Title: Lrrc59, Leucine-rich repeat-containing protein 59, Rattus norvegicus [Q5RJR8]

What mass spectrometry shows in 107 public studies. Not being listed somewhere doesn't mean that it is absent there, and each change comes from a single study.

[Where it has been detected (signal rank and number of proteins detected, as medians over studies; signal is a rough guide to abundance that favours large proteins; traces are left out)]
• RCS cells	no. 80 of 3400 (1 study)
• cardiac fibroblasts	no. 92 of 2800 (1 study)
• INS-1E cells	no. 150 of 6300 (2 studies, 100 to 200)
• R28 cells	no. 180 of 4200 (1 study)
• bone marrow mesenchymal stromal cells	no. 240 of 7300 (1 study)
• atrial cardiomyocytes	no. 190 of 4400 (1 study)
• submandibular gland	no. 200 of 4700 (1 study)
• prostate	no. 180 of 3900 (1 study)
• primitive heart tube	no. 250 of 7100 (1 study)
• NR8383 cells	no. 190 of 3700 (2 studies, 140 to 240)
• cardiomyocytes	no. 200 of 3500 (4 studies, 120 to 610)
• astrocytes	no. 160 of 2200 (2 studies)
• heart primordium	no. 280 of 7200 (1 study)
• INS-1 cells	no. 250 of 5000 (1 study)
• NR8383 macrophages	no. 170 of 1300 (1 study)
• cortical neurons	no. 320 of 3300 (2 studies, 240 to 410)
• cultured neuronal cells	no. 440 of 6300 (1 study)
• biotube graft	no. 230 of 1600 (1 study)
• liver	no. 330 of 3300 (13 studies, middle half 230 to 400)
• spleen	no. 320 of 2600 (1 study)
• C6 cells	no. 210 of 1100 (2 studies, 200 to 220)
• INS-1 832/13 cells	no. 400 of 3200 (1 study)
• liver microtissues	no. 220 of 880 (1 study)
• tendon	no. 120 of 220 (1 study)
• primary hepatocytes	no. 410 of 2200 (1 study)
• skin	no. 260 of 780 (1 study)
• cerebellum molecular layer	no. 750 of 5100 (1 study)
• medial prefrontal cortex	no. 710 of 4500 (1 study)
• testis	no. 590 of 3000 (4 studies, 460 to 990)
• cerebellar white matter	no. 800 of 4900 (1 study)
• kidney	no. 730 of 4000 (6 studies, 600 to 1100)
• cardiomyocyte-neuron co-culture	no. 590 of 2500 (1 study)
• kidney tubules	no. 930 of 5900 (1 study)
• glomerulus	no. 1000 of 6200 (1 study)
• colon	no. 570 of 1800 (1 study)
• PC12 cells	no. 820 of 3700 (2 studies, 200 to 1400)
• periodontal ligament	no. 330 of 600 (1 study)
• neurointermediate lobe of pituitary	no. 1200 of 7400 (2 studies)
• right atrium	no. 1000 of 5700 (1 study)
• left atrium	no. 1000 of 5600 (1 study)
• ovary	no. 700 of 2400 (1 study)
• cochlea	no. 640 of 2000 (1 study)
• lung	no. 1000 of 5100 (3 studies, 600 to 1100)
• lateral septum	no. 920 of 3800 (1 study)
• oligodendrocyte precursor cells	no. 920 of 3400 (1 study)
• trigeminal ganglion	no. 1200 of 4800 (1 study)
• thymus	no. 1100 of 3800 (1 study)
• right ventricle	no. 1400 of 5300 (1 study)
• left ventricle	no. 1400 of 5400 (1 study)
• heart ventricle	no. 880 of 2100 (1 study)
• blood	no. 710 of 1400 (1 study)
• brain	no. 1100 of 3300 (8 studies, middle half 890 to 1400)
• heart	no. 1300 of 4100 (10 studies, middle half 960 to 1700)
• heart left ventricle	no. 1200 of 3300 (4 studies, 990 to 1500)
• spinal cord	no. 1600 of 5500 (4 studies, 880 to 2300)
• skeletal muscle	no. 1200 of 2600 (2 studies, 900 to 1400)
• spinal dorsal horn	no. 940 of 1700 (1 study)
• hippocampus	no. 1600 of 4400 (9 studies, middle half 1100 to 1800)
• frontal cortex	no. 1900 of 5800 (2 studies, 900 to 2800)
• cerebral cortex	no. 1600 of 3900 (1 study)
• nucleus accumbens	no. 1900 of 5900 (2 studies, 1300 to 2500)
• neocortex	no. 1900 of 3300 (1 study)
• medial amygdala	no. 2500 of 4500 (1 study)
• Sertoli cells	no. 2600 of 4400 (1 study)

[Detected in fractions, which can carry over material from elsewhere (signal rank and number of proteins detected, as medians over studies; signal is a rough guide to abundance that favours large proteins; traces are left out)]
• INS-1E cells, membranes	no. 21 of 9300 (1 study)
• L6 myoblasts, membranes	no. 110 of 6200 (1 study)
• liver, microsomes	no. 390 of 5400 (1 study)
• INS-1E cells, nucleus	no. 540 of 9300 (1 study)
• spermatids, manchette	no. 250 of 1700 (1 study)
• cardiomyocytes, membranes and myofilaments	no. 310 of 1500 (1 study)
• hippocampus, synaptosomes	no. 460 of 2100 (1 study)
• brain, synaptic vesicles	no. 900 of 3200 (1 study)

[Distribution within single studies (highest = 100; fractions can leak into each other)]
• liver 100, spleen 32, kidney 21, testis 20, down to skeletal muscle 7
• liver 100, kidney 31, testis 31, brain 21
• fractions of INS-1E cells: membranes 100, whole 41, nucleus 16, cytoplasm 1

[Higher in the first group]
• angiotumoroid (tumor cells plus microvascular fragments) vs microvascular fragment spheroid — angiotumoroids of primary rat breast tumor cells co-cultured with adipose-derived microvascular fragments in low-attachment culture vs spheroids of rat adipose-derived microvascular fragments grown in low-attachment culture — 1.8x (n=4)
• bile acid diet (1% w/w, 10 days) vs control diet — colonic epithelial cells isolated from male Wistar Munich rats — 1.4x (n=5)

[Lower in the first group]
• nanoceria vs untreated — rat H9c2 myoblast cells — 2.3x (n=3)
• 3 days of differentiation vs undifferentiated myoblasts — membrane-enriched fraction of rat L6 myoblast cell line differentiated into myotubes — 2.1x (n=3)
• 7-day myotubes vs undifferentiated myoblasts — membrane-enriched fraction of rat L6 myoblast cell line differentiated into myotubes — 3.1x (n=3)
• semaglutide vs untreated, in ZSF1 obese HFpEF rats — liver of rats — 2.5x (n=5)

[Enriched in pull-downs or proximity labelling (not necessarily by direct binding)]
• PDE3A1-mCherry pull-down vs mCherry alone — RFP-Trap pull-downs from neonatal rat ventricular myocytes — 2.9x (n=3)

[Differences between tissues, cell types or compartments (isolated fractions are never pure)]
• brain vs liver — Rattus norvegicus — 4.7x lower (n=3)
• defect callus with scaffold vs contralateral bone, non-diabetic rats, 21 days — femoral bone tissue of rats — 1.4x higher (n=4)
• defect callus with scaffold vs contralateral bone, diabetic rats, 21 days — femoral bone tissue of rats — 1.4x higher (n=4)
• cytoplasm vs total lysate — Rattus norvegicus INS-1E cells — 150x lower (n=3)
• membrane fraction vs total lysate — Rattus norvegicus INS-1E cells — 2x higher (n=3)
• nucleus vs total lysate — Rattus norvegicus INS-1E cells — 2.7x lower (n=3)
• kidney vs liver — Rattus norvegicus — 3.2x lower (n=3)
• liver vs brain — Rattus norvegicus — 8.4x higher (n=8, technical repeats)
• leg muscle vs kidney — Rattus norvegicus — 1.8x lower (n=4)
• testis vs liver, both fresh frozen — Rattus norvegicus — 4.1x lower (n=4)
• testis vs liver — Rattus norvegicus — 2.5x lower (n=3)